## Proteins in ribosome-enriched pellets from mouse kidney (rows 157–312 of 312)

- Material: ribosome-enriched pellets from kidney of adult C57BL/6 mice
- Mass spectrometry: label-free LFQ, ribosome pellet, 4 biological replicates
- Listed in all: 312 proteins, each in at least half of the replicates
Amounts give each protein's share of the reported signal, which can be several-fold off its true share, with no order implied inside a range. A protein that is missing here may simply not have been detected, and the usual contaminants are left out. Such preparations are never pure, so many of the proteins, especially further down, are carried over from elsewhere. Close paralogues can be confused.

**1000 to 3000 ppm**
gene,description,known location
Abhd14b,Putative protein-lysine deacylase ABHD14B,cytoplasm and nucleus
Aco1,Cytoplasmic aconitate hydratase,cytoplasm and cytosol
Acsm2,"Acyl-coenzyme A synthetase ACSM2, mitochondrial",mitochondrion
Akr7a2,Aflatoxin B1 aldehyde reductase member 2,mitochondrion and Golgi
Aldh8a1,2-aminomuconic semialdehyde dehydrogenase,cytoplasm
Aldh9a1,4-trimethylaminobutyraldehyde dehydrogenase,cytoplasm and cytosol
Arhgdia,Rho GDP-dissociation inhibitor 1,cytoplasm
Asl,Argininosuccinate lyase,
Atp1b1,Sodium/potassium-transporting ATPase subunit beta-1,cell membrane and apical cell membrane
Atp5f1a,"ATP synthase F(1) complex subunit alpha, mitochondrial",mitochondrion and cell membrane
Ca2,Carbonic anhydrase 2,cytoplasm and cell membrane
Cda,Cytidine deaminase,
Decr1,"2,4-dienoyl-CoA reductase [(3E)-enoyl-CoA-producing], mitochondrial",mitochondrion
Eef1d,Elongation factor 1-delta,nucleus
Elavl1,ELAV-like protein 1,cytoplasm and nucleus
FAM120A,Constitutive coactivator of PPAR-gamma-like protein 1,cytoplasm and cell membrane
Gdi2,Rab GDP dissociation inhibitor beta,cytoplasm and membrane
Ggt1,Glutathione hydrolase 1 proenzyme,cell membrane
Glul,Glutamine synthetase,cytoplasm and cytosol
Got1,"Aspartate aminotransferase, cytoplasmic",cytoplasm
Gpx1,Glutathione peroxidase 1,cytoplasm and mitochondrion
Hspd1,"60 kDa heat shock protein, mitochondrial",mitochondrion
Msn,Moesin,cell membrane and cytoplasm
Nherf1,Na(+)/H(+) exchange regulatory cofactor NHE-RF1,cytoplasm and apical cell membrane
Nmt1,Glycylpeptide N-tetradecanoyltransferase 1,cytoplasm and cytosol
Npm1,Nucleophosmin,nucleus and nucleolus
Nudt19,Acyl-coenzyme A diphosphatase NUDT19,peroxisome
Ogdh,2-oxoglutarate dehydrogenase complex component E1,mitochondrion and nucleus
Pdzk1,Na(+)/H(+) exchange regulatory cofactor NHE-RF3,membrane and cell membrane
Pebp1,Phosphatidylethanolamine-binding protein 1,cytoplasm
Q91V76,Ester hydrolase C11orf54 homolog,nucleus and cytoplasm
Rpl10/Rpl10l,Large ribosomal subunit protein uL16,cytoplasm
Rpl32,Large ribosomal subunit protein eL32,cytoplasm
Tuba4a,Tubulin alpha-4A chain,cytoplasm and cytoskeleton
Tubb5,Tubulin beta-5 chain,cytoplasm and cytoskeleton
Uba1,Ubiquitin-like modifier-activating enzyme 1,cytoplasm and mitochondrion
Ywhae,14-3-3 protein epsilon,nucleus and cytoplasm

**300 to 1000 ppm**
symbol,name,known location
Acads,"Short-chain specific acyl-CoA dehydrogenase, mitochondrial",mitochondrion
Aco2,"Aconitate hydratase, mitochondrial",mitochondrion
Acox3,Peroxisomal acyl-coenzyme A oxidase 3,peroxisome
Adh1,Alcohol dehydrogenase 1,cytoplasm
Akr1b1,Aldo-keto reductase family 1 member B1,cytoplasm
Aldh6a1,"Methylmalonate-semialdehyde/malonate-semialdehyde dehydrogenase [acylating], mitochondrial",mitochondrion
Aldh7a1,Alpha-aminoadipic semialdehyde dehydrogenase,cytoplasm and cytosol
Anpep,Aminopeptidase N,cell membrane
Anxa5,Annexin A5,
Apeh,Acylamino-acid-releasing enzyme,cytoplasm
Atp5f1b,"ATP synthase F(1) complex catalytic subunit beta, mitochondrial",mitochondrion
Atp6v1g1,V-type proton ATPase subunit G 1,apical cell membrane
Btf3l4,Transcription factor BTF3 homolog 4,
C3,Complement C3,secreted and cell surface
Calb1,Calbindin,
Calr,Calreticulin,endoplasmic reticulum and cytoplasm
Clic1,Chloride intracellular channel protein 1,nucleus and cytoplasm
Crot,Peroxisomal carnitine O-octanoyltransferase,peroxisome
Cryl1,Lambda-crystallin homolog,cytoplasm
Csad,Cysteine sulfinic acid decarboxylase,
Dld,"Dihydrolipoyl dehydrogenase, mitochondrial",mitochondrion and nucleus
Dpysl2,Dihydropyrimidinase-related protein 2,cytoplasm and cytosol
Eci3,"Enoyl-CoA delta isomerase 3, peroxisomal",peroxisome
Eef1g,Elongation factor 1-gamma,
Eif3c,Eukaryotic translation initiation factor 3 subunit C,cytoplasm
Eif3l,Eukaryotic translation initiation factor 3 subunit L,cytoplasm
Esd,S-formylglutathione hydrolase,cytoplasm and cytoplasmic vesicle
Ezr,Ezrin,apical cell membrane and cell projection
Farsa,Phenylalanine--tRNA ligase alpha subunit,cytoplasm
Fgg,Fibrinogen gamma chain,secreted
Fh,"Fumarate hydratase, mitochondrial",mitochondrion and cytoplasm
Fmr1,Fragile X messenger ribonucleoprotein 1,cytoplasm and cytoplasmic ribonucleoprotein granule
Fxyd2,Sodium/potassium-transporting ATPase subunit gamma,membrane
H1-0,Histone H1.0,nucleus and chromosome
Hdlbp,Vigilin,cytoplasm and nucleus
Hnrnpc,Heterogeneous nuclear ribonucleoproteins C1/C2,nucleus
Hnrnph1,Heterogeneous nuclear ribonucleoprotein H,nucleus and nucleoplasm
Hnrnpm,Heterogeneous nuclear ribonucleoprotein M,nucleus
Hnrnpr,Heterogeneous nuclear ribonucleoprotein R,
Hsd17b4,Peroxisomal multifunctional enzyme type 2,peroxisome
Hsp90aa1,Heat shock protein HSP 90-alpha,nucleus and cytoplasm
Hspa1a/Hspa1b,Heat shock 70 kDa protein 1A,cytoplasm and nucleus
Hspa9,"Stress-70 protein, mitochondrial",mitochondrion and nucleus
Ilf2,Interleukin enhancer-binding factor 2,nucleus and nucleolus
Inmt,Indolethylamine N-methyltransferase,cytoplasm
Khk,Ketohexokinase,
Lap3,Cytosol aminopeptidase,cytoplasm
Mdh2,"Malate dehydrogenase, mitochondrial",mitochondrion
Me1,NADP-dependent malic enzyme,cytoplasm
Mettl7a1,"MCG20149, isoform CRA_a",
Mif,Macrophage migration inhibitory factor,secreted and cytoplasm
Mug1,Murinoglobulin-1,secreted
Myh9,Myosin-9,cytoplasm and cytoskeleton
Nme1,Nucleoside diphosphate kinase A,cytoplasm and nucleus
Pbld1,Phenazine biosynthesis-like domain-containing protein 1,
Pck1,"Phosphoenolpyruvate carboxykinase, cytosolic [GTP]",cytoplasm and cytosol
Pecr,Peroxisomal trans-2-enoyl-CoA reductase,peroxisome
Pfn1,Profilin-1,cytoplasm and cytoskeleton
Pgam1,Phosphoglycerate mutase 1,
Pgam2,Phosphoglycerate mutase 2,
Por,NADPH--cytochrome P450 reductase,endoplasmic reticulum
Prdx6,Peroxiredoxin-6,cytoplasm and lysosome
Psmb6,Proteasome subunit beta type-6,cytoplasm and nucleus
Purb,Transcriptional regulator protein Pur-beta,nucleus
Rbm47,RNA-binding protein 47,nucleus and cytoplasm
Rpl36a,Large ribosomal subunit protein eL42,cytoplasm
Rpn1,Dolichyl-diphosphooligosaccharide--protein glycosyltransferase subunit 1,endoplasmic reticulum
RTRAF,"RNA transcription, translation and transport factor protein",nucleus and cytoplasm
Snd1,Staphylococcal nuclease domain-containing protein 1,cytoplasm and nucleus
Snrpd3,Small nuclear ribonucleoprotein Sm D3,cytoplasm and cytosol
Sod1,Superoxide dismutase [Cu-Zn],cytoplasm and nucleus
Ssb,Lupus La protein homolog,nucleus
Syncrip,Heterogeneous nuclear ribonucleoprotein Q,nucleus and nucleoplasm
Tf,Serotransferrin,secreted
Tmsb4x,Thymosin beta-4,cytoplasm and cytoskeleton
Txn,Thioredoxin,nucleus and cytoplasm
Ugt1a1,UDP-glucuronosyltransferase 1A1,endoplasmic reticulum
Ugt3a2,UDP-glucuronosyltransferase 3A2,membrane
Upf1,Regulator of nonsense transcripts 1,cytoplasm and p-body
Xylb,Xylulose kinase,
Ybx1,Y-box-binding protein 1,cytoplasm and nucleus

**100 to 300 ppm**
gene name,protein,known location
Acat1,"Acetyl-CoA acetyltransferase, mitochondrial",mitochondrion
Acly,ATP-citrate synthase,cytoplasm and cytosol
Aldh2,"Aldehyde dehydrogenase, mitochondrial",mitochondrion
Aldh3a2,Aldehyde dehydrogenase family 3 member A2,membrane and microsome membrane
Alyref/Alyref2,THO complex subunit 4,nucleus and cytoplasm
Arpc4,Actin-related protein 2/3 complex subunit 4,cytoplasm and cytoskeleton
Bpnt1,"3'(2'),5'-bisphosphate nucleotidase 1",
Cluh,Clustered mitochondria protein homolog,cytoplasm and cytoplasmic granule
Dars1,"Aspartate--tRNA ligase, cytoplasmic",cytoplasm
Ddx5,Probable ATP-dependent RNA helicase DDX5,nucleus and nucleolus
Dlat,"Dihydrolipoyllysine-residue acetyltransferase component of pyruvate dehydrogenase complex, mitochondrial",mitochondrion
Dnaja1,DnaJ homolog subfamily A member 1,membrane and cytoplasm
Dnpep,Aspartyl aminopeptidase,cytoplasm
Edf1,Endothelial differentiation-related factor 1,cytoplasm and nucleus
Eif3d,Eukaryotic translation initiation factor 3 subunit D,cytoplasm
Eif4a1,Eukaryotic initiation factor 4A-I,cytoplasm and perinuclear region
Etfa,"Electron transfer flavoprotein subunit alpha, mitochondrial",mitochondrion
Etfb,Electron transfer flavoprotein subunit beta,mitochondrion
Fxr1,RNA-binding protein FXR1,cytoplasm and cytoplasmic ribonucleoprotein granule
Gigyf2,GRB10-interacting GYF protein 2,
Gsn,Gelsolin,cytoplasm and cytoskeleton
Hykk,Hydroxylysine kinase,cytoplasm
Miox,Inositol oxygenase,cytoplasm
Mvp,Major vault protein,cytoplasm and nucleus
Nat8f2/Nat8f1/Nat8/…,N-acetyltransferase family 8 member 2,membrane
Oxct1,"Succinyl-CoA:3-ketoacid coenzyme A transferase 1, mitochondrial",mitochondrion
Pc,"Pyruvate carboxylase, mitochondrial",mitochondrion
Psmb5,Proteasome subunit beta type-5,cytoplasm and nucleus
Ptbp3,Polypyrimidine tract-binding protein 3,
Rpl36,Large ribosomal subunit protein eL36,cytoplasm and cytosol
Slc3a1,Amino acid transporter heavy chain SLC3A1,cell membrane and apical cell membrane
Srsf3,Serine/arginine-rich splicing factor 3,nucleus and cytoplasm
Srsf4,Serine/arginine-rich splicing factor 4,nucleus
Tln1,Talin-1,cell projection and ruffle membrane
Wdr1,WD repeat-containing protein 1,cytoplasm and cytoskeleton

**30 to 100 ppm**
gene name,protein,known location
Dync1h1,Cytoplasmic dynein 1 heavy chain 1,cytoplasm and cytoskeleton
G3bp2,Ras GTPase-activating protein-binding protein 2,cytoplasm and stress granule
Uroc1,Urocanate hydratase,